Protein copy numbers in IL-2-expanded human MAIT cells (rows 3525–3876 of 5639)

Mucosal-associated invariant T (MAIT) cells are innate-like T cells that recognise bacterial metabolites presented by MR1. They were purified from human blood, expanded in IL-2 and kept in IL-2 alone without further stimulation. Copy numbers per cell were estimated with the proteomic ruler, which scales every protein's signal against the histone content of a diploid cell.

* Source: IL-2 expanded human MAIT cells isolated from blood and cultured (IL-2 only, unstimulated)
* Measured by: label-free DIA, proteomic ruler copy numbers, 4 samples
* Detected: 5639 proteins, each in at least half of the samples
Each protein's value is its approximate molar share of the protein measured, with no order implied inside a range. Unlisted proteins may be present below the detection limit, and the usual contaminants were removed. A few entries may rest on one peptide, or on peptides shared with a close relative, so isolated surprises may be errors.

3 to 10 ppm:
AAMP (Angio-associated migratory cell protein); AAR2 (Protein AAR2 homolog); ABCB10 (ATP-binding cassette sub-family B member 10, mitochondrial); ABHD16A (Phosphatidylserine lipase ABHD16A); ACSF2 (Medium-chain acyl-CoA ligase ACSF2, mitochondrial); ADISSP (Adipose-secreted signaling protein); ADPRH (ADP-ribosylhydrolase ARH1); AFG2A (ATPase family gene 2 protein homolog A); AFG2B (ATPase family gene 2 protein homolog B); AHCTF1 (Protein ELYS); AK6 (Adenylate kinase isoenzyme 6); ALG13 (UDP-N-acetylglucosamine transferase subunit ALG13); ALG6 (Dolichyl pyrophosphate Man9GlcNAc2 alpha-1,3-glucosyltransferase); ALG8 (Dolichyl pyrophosphate Glc1Man9GlcNAc2 alpha-1,3-glucosyltransferase); ANO6 (Anoctamin-6); APOBEC3D (DNA dC->dU-editing enzyme APOBEC-3D); ARFGEF2 (Brefeldin A-inhibited guanine nucleotide-exchange protein 2); ARFRP1 (ADP-ribosylation factor-related protein 1).
ARID2 (AT-rich interactive domain-containing protein 2); ARIH2 (E3 ubiquitin-protein ligase ARIH2); ASCC2 (Activating signal cointegrator 1 complex subunit 2); ATP6AP1 (V-type proton ATPase subunit S1); ATP6AP2 (Renin receptor); BANP (Protein BANP); BAZ1A (Bromodomain adjacent to zinc finger domain protein 1A); BCAP29 (B-cell receptor-associated protein 29); BHLHE40 (Class E basic helix-loop-helix protein 40); BLOC1S3 (Biogenesis of lysosome-related organelles complex 1 subunit 3); BLOC1S6 (Biogenesis of lysosome-related organelles complex 1 subunit 6); BMS1 (Ribosome biogenesis protein BMS1 homolog); BORCS5 (BLOC-1-related complex subunit 5); BPNT2 (Golgi-resident adenosine 3',5'-bisphosphate 3'-phosphatase); BRAT1 (Integrator complex assembly factor BRAT1); BRMS1 (Breast cancer metastasis-suppressor 1); BTN3A2 (Butyrophilin subfamily 3 member A2); C2orf49 (Ashwin).
C8orf33 (UPF0488 protein C8orf33); CASP2 (Caspase-2); CC2D1A (Coiled-coil and C2 domain-containing protein 1A); CCDC43 (Coiled-coil domain-containing protein 43); CCDC9 (Coiled-coil domain-containing protein 9); CCDC93 (Coiled-coil domain-containing protein 93); CCNH (Cyclin-H); CD226 (CD226 antigen); CD37 (Leukocyte antigen CD37); CD55 (Complement decay-accelerating factor); CDC16 (Cell division cycle protein 16 homolog); CDK2AP1/CDK2AP2 (Cyclin-dependent kinase 2-associated protein 1); CEBPZ (CCAAT/enhancer-binding protein zeta); CEMIP2 (Cell surface hyaluronidase CEMIP2); CENPC (Centromere protein C); CENPM (Centromere protein M); CERS6 (Ceramide synthase 6); CFDP1 (Craniofacial development protein 1).
CHAMP1 (Chromosome alignment-maintaining phosphoprotein 1); CLASP2 (CLIP-associating protein 2); CLDND1 (Claudin domain-containing protein 1); CLIC3 (Chloride intracellular channel protein 3); CLIC4 (Chloride intracellular channel protein 4); CLK3 (Dual specificity protein kinase CLK3); CLPB (Mitochondrial disaggregase); CLTB (Clathrin light chain B); CMPK2 (UMP-CMP kinase 2, mitochondrial); CNOT6L (CCR4-NOT transcription complex subunit 6-like); COG2 (Conserved oligomeric Golgi complex subunit 2); COG4 (Conserved oligomeric Golgi complex subunit 4); COG5 (Conserved oligomeric Golgi complex subunit 5); COMMD7 (COMM domain-containing protein 7); COPS7A (COP9 signalosome complex subunit 7a); COX11 (Cytochrome c oxidase assembly protein COX11, mitochondrial); CRIPT (Cysteine-rich PDZ-binding protein); CRYBG1 (Beta/gamma crystallin domain-containing protein 1).
CSNK1G3 (Casein kinase I isoform gamma-3); CTLA4 (Cytotoxic T-lymphocyte protein 4); CXCR6 (C-X-C chemokine receptor type 6); CXXC1 (CXXC-type zinc finger protein 1); CYRIA (CYFIP-related Rac1 interactor A); DAP (Death-associated protein 1); DCAKD (Dephospho-CoA kinase domain-containing protein); DDX19A (ATP-dependent RNA helicase DDX19A); DDX55 (ATP-dependent RNA helicase DDX55); DDX60 (Probable ATP-dependent RNA helicase DDX60); DENND10P1/DENND10 (Putative DENN domain-containing protein 10 B); DENND3 (DENN domain-containing protein 3); DHTKD1 (2-oxoadipate dehydrogenase complex component E1); DNAAF10 (Dynein axonemal assembly factor 10); DNAJB12 (DnaJ homolog subfamily B member 12); DNAJB2 (DnaJ homolog subfamily B member 2); DNAJC10 (DnaJ homolog subfamily C member 10); DUSP12 (Dual specificity protein phosphatase 12).
DUSP3 (Dual specificity protein phosphatase 3); EAF1 (ELL-associated factor 1); EIF1AD (Probable RNA-binding protein EIF1AD); EIF2D (Eukaryotic translation initiation factor 2D); ELL (RNA polymerase II elongation factor ELL); ENPP4 (Bis(5'-adenosyl)-triphosphatase ENPP4); ERGIC2 (Endoplasmic reticulum-Golgi intermediate compartment protein 2); ERI3 (ERI1 exoribonuclease 3); ERLIN1 (Erlin-1); EXOC3 (Exocyst complex component 3); EZH2 (Histone-lysine N-methyltransferase EZH2); FAM114A2 (Protein FAM114A2); FAM76B (Protein FAM76B); FAM98A (Protein FAM98A); FANCD2 (Fanconi anemia group D2 protein); FARS2 (Phenylalanine--tRNA ligase, mitochondrial); FASTKD5 (FAST kinase domain-containing protein 5, mitochondrial); FXR2 (RNA-binding protein FXR2).
GALT (Galactose-1-phosphate uridylyltransferase); GCC1 (GRIP and coiled-coil domain-containing protein 1); GEMIN4 (Gem-associated protein 4); GIGYF2 (GRB10-interacting GYF protein 2); GK (Glycerol kinase); GLMN (Glomulin); GLRX5 (Glutaredoxin-related protein 5, mitochondrial); GMEB2 (Glucocorticoid modulatory element-binding protein 2); GNL2 (Nucleolar GTP-binding protein 2); GOLGA2 (Golgin subfamily A member 2); GOLGA3 (Golgin subfamily A member 3); GOSR1 (Golgi SNAP receptor complex member 1); GSTM2 (Glutathione S-transferase Mu 2); GSTM3 (Glutathione S-transferase Mu 3); GTF3C1 (General transcription factor 3C polypeptide 1); GTF3C2 (General transcription factor 3C polypeptide 2); GTF3C3 (General transcription factor 3C polypeptide 3); H6PD (GDH/6PGL endoplasmic bifunctional protein).
HABP2 (Factor VII-activating protease); HINT3 (Adenosine 5'-monophosphoramidase HINT3); HIP1R (Huntingtin-interacting protein 1-related protein); HLA-DMB (HLA class II histocompatibility antigen, DM beta chain); HMBS (Porphobilinogen deaminase); HMG20A (High mobility group protein 20A); HMGN3 (High mobility group nucleosome-binding domain-containing protein 3); HSDL1 (Inactive hydroxysteroid dehydrogenase-like protein 1); HVCN1 (Voltage-gated hydrogen channel 1); IGFLR1 (IGF-like family receptor 1); IKBKG (NF-kappa-B essential modulator); INPP5K (Inositol polyphosphate 5-phosphatase K); INTS10 (Integrator complex subunit 10); INTS5 (Integrator complex subunit 5); INTS9 (Integrator complex subunit 9); IQGAP3 (Ras GTPase-activating-like protein IQGAP3); IRF2 (Interferon regulatory factor 2); ITCH (E3 ubiquitin-protein ligase Itchy homolog).
ITPK1 (Inositol-tetrakisphosphate 1-kinase); ITPR1 (Inositol 1,4,5-trisphosphate-gated calcium channel ITPR1); ITPR2 (Inositol 1,4,5-trisphosphate-gated calcium channel ITPR2); JUNB (Transcription factor JunB); JUP (Junction plakoglobin); KDM3B (Lysine-specific demethylase 3B); KLF13 (Krueppel-like factor 13); LAIR1 (Leukocyte-associated immunoglobulin-like receptor 1); LAT (Linker for activation of T-cells family member 1); LDB1 (LIM domain-binding protein 1); LEO1 (RNA polymerase-associated protein LEO1); LIMA1 (LIM domain and actin-binding protein 1); LIMD1 (LIM domain-containing protein 1); LIME1 (Lck-interacting transmembrane adapter 1); LLPH (Protein LLP homolog); LRCH1 (Leucine-rich repeat and calponin homology domain-containing protein 1); LRPAP1 (Alpha-2-macroglobulin receptor-associated protein); LRRC14 (Leucine-rich repeat-containing protein 14).
LUC7L (Putative RNA-binding protein Luc7-like 1); LXN (Latexin); MAN2A1 (Alpha-mannosidase 2); MAP2K7 (Dual specificity mitogen-activated protein kinase kinase 7); MAP4K2 (Mitogen-activated protein kinase kinase kinase kinase 2); MAU2 (MAU2 chromatid cohesion factor homolog); MAX (Protein max); MBD3 (Methyl-CpG-binding domain protein 3); MED23 (Mediator of RNA polymerase II transcription subunit 23); MED8 (Mediator of RNA polymerase II transcription subunit 8); MEN1 (Menin); MFN2 (Mitofusin-2); MIEF1 (Mitochondrial ribosome and complex I assembly factor AltMIEF1); MIER1 (Mesoderm induction early response protein 1); MLKL (Mixed lineage kinase domain-like protein); MNAT1 (CDK-activating kinase assembly factor MAT1); MORC3 (MORC family CW-type zinc finger protein 3); MRM3 (rRNA methyltransferase 3, mitochondrial).
MRPL32 (Large ribosomal subunit protein bL32m); MRPS33 (Small ribosomal subunit protein mS33); MSH3 (DNA mismatch repair protein Msh3); MT-CO3 (Cytochrome c oxidase subunit 3); MTMR14 (Phosphatidylinositol-3,5-bisphosphate 3-phosphatase MTMR14); MYO1D (Unconventional myosin-Id); MYO5A (Unconventional myosin-Va); MZT2B/MZT2A (Mitotic-spindle organizing protein 2B); NAAA (N-acylethanolamine-hydrolyzing acid amidase); NADK2 (NAD kinase 2, mitochondrial); NCAPG2 (Condensin-2 complex subunit G2); NCS1 (Neuronal calcium sensor 1); NDE1 (Nuclear distribution protein nudE homolog 1); NDUFAF7 (Protein arginine methyltransferase NDUFAF7, mitochondrial); NEMF (Ribosome quality control complex subunit NEMF); NENF (Neudesin); NFYA (Nuclear transcription factor Y subunit alpha); NKRF (NF-kappa-B-repressing factor).
NME7 (Nucleoside diphosphate kinase homolog 7); NMRAL1 (NmrA-like family domain-containing protein 1); NQO1 (NAD(P)H dehydrogenase [quinone] 1); NSMCE1 (Non-structural maintenance of chromosomes element 1 homolog); NSMCE2 (E3 SUMO-protein ligase NSE2); NSMCE4A (Non-structural maintenance of chromosomes element 4 homolog A); NUB1 (NEDD8 ultimate buster 1); PAAF1 (Proteasomal ATPase-associated factor 1); PABPC3 (Polyadenylate-binding protein 3); PAIP1 (Polyadenylate-binding protein-interacting protein 1); PALS2 (Protein PALS2); PARP10 (Protein mono-ADP-ribosyltransferase PARP10); PARP4 (Protein mono-ADP-ribosyltransferase PARP4); PCCA (Propionyl-CoA carboxylase alpha chain, mitochondrial); PCYT2 (Ethanolamine-phosphate cytidylyltransferase); PHF10 (PHD finger protein 10); PIK3C3 (Phosphatidylinositol 3-kinase catalytic subunit type 3); PIK3CG (Phosphatidylinositol 4,5-bisphosphate 3-kinase catalytic subunit gamma isoform).
PIK3R4 (Phosphoinositide 3-kinase regulatory subunit 4); PIP4K2C (Phosphatidylinositol 5-phosphate 4-kinase type-2 gamma); PIP5K1A (Phosphatidylinositol 4-phosphate 5-kinase type-1 alpha); PIR (Pirin); POLB (DNA polymerase beta); POLR1A (DNA-directed RNA polymerase I subunit RPA1); POLR1E (DNA-directed RNA polymerase I subunit RPA49); PPHLN1 (Periphilin-1); PPIP5K2 (Inositol hexakisphosphate and diphosphoinositol-pentakisphosphate kinase 2); PPP1R10 (Serine/threonine-protein phosphatase 1 regulatory subunit 10); PPP2R5A (Serine/threonine-protein phosphatase 2A 56 kDa regulatory subunit alpha isoform); PPP3CC (Serine/threonine-protein phosphatase 2B catalytic subunit gamma isoform); PRRC2C (Protein PRRC2C); PRXL2B (Prostamide/prostaglandin F synthase); PTER (N-acetyltaurine hydrolase); PTPMT1 (Phosphatidylglycerophosphatase and protein-tyrosine phosphatase 1); PTPN22 (Tyrosine-protein phosphatase non-receptor type 22); PUDP (Pseudouridine-5'-phosphatase).
PUM2 (Pumilio homolog 2); PUS7 (Pseudouridylate synthase 7 homolog); QPCTL (Glutaminyl-peptide cyclotransferase-like protein); RAB37 (Ras-related protein Rab-37); RAB3GAP2 (Rab3 GTPase-activating protein non-catalytic subunit); RAB4A (Ras-related protein Rab-4A); RACGAP1 (Rac GTPase-activating protein 1); RAD9A (Cell cycle checkpoint control protein RAD9A); RBM12B (RNA-binding protein 12B); RBM5 (RNA-binding protein 5); RBMX2 (RNA-binding motif protein, X-linked 2); RCE1 (CAAX prenyl protease 2); RFT1 (Man(5)GlcNAc(2)-PP-dolichol translocation protein RFT1); RFX1 (MHC class II regulatory factor RFX1); RHOT1 (Mitochondrial Rho GTPase 1); RIOX2 (Ribosomal oxygenase 2); RMC1 (Regulator of MON1-CCZ1 complex); RMDN3 (Regulator of microtubule dynamics protein 3).
ROCK2 (Rho-associated protein kinase 2); RPAP3 (RNA polymerase II-associated protein 3); RPL22L1 (Ribosomal protein eL22-like); RPS6KB1 (Ribosomal protein S6 kinase beta-1); RRP15 (RRP15-like protein); RWDD4 (RWD domain-containing protein 4); RXRB (Retinoic acid receptor RXR-beta); SAMD9L (Sterile alpha motif domain-containing protein 9-like); SAP30 (Histone deacetylase complex subunit SAP30); SCAMP1 (Secretory carrier-associated membrane protein 1); SCARB2 (Lysosome membrane protein 2); SCRIB (Protein scribble homolog); SCRN2 (Secernin-2); SDF2 (Stromal cell-derived factor 2); SEC24D (Protein transport protein Sec24D); SGPP1 (Sphingosine-1-phosphate phosphatase 1); SKIC2 (Superkiller complex protein 2); SLAIN2 (SLAIN motif-containing protein 2).
SLC25A32 (Solute carrier family 25 member 32); SLC25A4 (ADP/ATP translocase 1); SLC35F6 (Solute carrier family 35 member F6); SLC39A7 (Zinc transporter SLC39A7); SLC44A2 (Choline transporter-like protein 2); SLC66A3 (Solute carrier family 66 member 3); SLX9 (Ribosome biogenesis protein SLX9 homolog); SMAD2 (Mothers against decapentaplegic homolog 2); SMAP1 (Stromal membrane-associated protein 1); SMG9 (Nonsense-mediated mRNA decay factor SMG9); SMIM12 (Small integral membrane protein 12); SORD (Sorbitol dehydrogenase); SPAST (Spastin); SPTY2D1 (Protein SPT2 homolog); SRPK2 (SRSF protein kinase 2); STAM (Signal transducing adapter molecule 1); STAT6 (Signal transducer and activator of transcription 6); STEEP1 (STING ER exit protein).
STX16 (Syntaxin-16); STX3 (Syntaxin-3); SURF1 (Surfeit locus protein 1); SYF2 (Pre-mRNA-splicing factor SYF2); TAB2 (TGF-beta-activated kinase 1 and MAP3K7-binding protein 2); TAF9 (Transcription initiation factor TFIID subunit 9); TAMM41 (Phosphatidate cytidylyltransferase, mitochondrial); TASOR (Protein TASOR); TBCC (Tubulin-specific chaperone C); TBCD (Tubulin-specific chaperone D); TELO2 (Telomere length regulation protein TEL2 homolog); TIMMDC1 (Complex I assembly factor TIMMDC1, mitochondrial); TMBIM1 (Protein lifeguard 3); TMED3 (Transmembrane emp24 domain-containing protein 3); TMED8 (Protein TMED8); TMEM147 (BOS complex subunit TMEM147); TMEM209 (Transmembrane protein 209); TMEM35B (Transmembrane protein 35B).
TMEM41B (Transmembrane protein 41B); TMEM50A (Transmembrane protein 50A); TNFAIP3 (Tumor necrosis factor alpha-induced protein 3); TRAPPC2/TRAPPC2B (Trafficking protein particle complex subunit 2); TRAPPC9 (Trafficking protein particle complex subunit 9); TRBV20-1 (T cell receptor beta variable 20-1); TRBV6-4 (T cell receptor beta variable 6-4); TRIP4 (Activating signal cointegrator 1); TRMT1L (tRNA (guanine(27)-N(2))-dimethyltransferase); TRRAP (Transformation/transcription domain-associated protein); TSR2 (Pre-rRNA-processing protein TSR2 homolog); TSTD1 (Thiosulfate:glutathione sulfurtransferase); TTC19 (Tetratricopeptide repeat protein 19, mitochondrial); TTC4 (Tetratricopeptide repeat protein 4); TUBB4A (Tubulin beta-4A chain); TXN2 (Thioredoxin, mitochondrial); UBASH3A (Ubiquitin-associated and SH3 domain-containing protein A); UBE2O ((E3-independent) E2 ubiquitin-conjugating enzyme).
UBE2Q1 (Ubiquitin-conjugating enzyme E2 Q1); UBE3C (Ubiquitin-protein ligase E3C); UBXN7 (UBX domain-containing protein 7); UFSP2 (Ufm1-specific protease 2); USP11 (Ubiquitin carboxyl-terminal hydrolase 11); UTP14A (U3 small nucleolar RNA-associated protein 14 homolog A); UTP3 (Something about silencing protein 10); UTP6 (U3 small nucleolar RNA-associated protein 6 homolog); VAMP7 (Vesicle-associated membrane protein 7); VPS13C (Intermembrane lipid transfer protein VPS13C); VPS33A (Vacuolar protein sorting-associated protein 33A); VPS35L (VPS35 endosomal protein-sorting factor-like); VPS39 (Vam6/Vps39-like protein); VPS72 (Vacuolar protein sorting-associated protein 72 homolog); VWA8 (von Willebrand factor A domain-containing protein 8); WAC (WW domain-containing adapter protein with coiled-coil); WASHC4 (WASH complex subunit 4); WDR33 (pre-mRNA 3' end processing protein WDR33).
YJU2 (Splicing factor YJU2); YLPM1 (YLP motif-containing protein 1); YME1L1 (ATP-dependent zinc metalloprotease YME1L1); ZBTB7A (Zinc finger and BTB domain-containing protein 7A); ZFP36L1 (mRNA decay activator protein ZFP36L1); ZFP91 (E3 ubiquitin-protein ligase ZFP91); ZGPAT (Zinc finger CCCH-type with G patch domain-containing protein); ZMAT2 (Zinc finger matrin-type protein 2); ZNF346 (Zinc finger protein 346); ZNF598 (E3 ubiquitin-protein ligase ZNF598).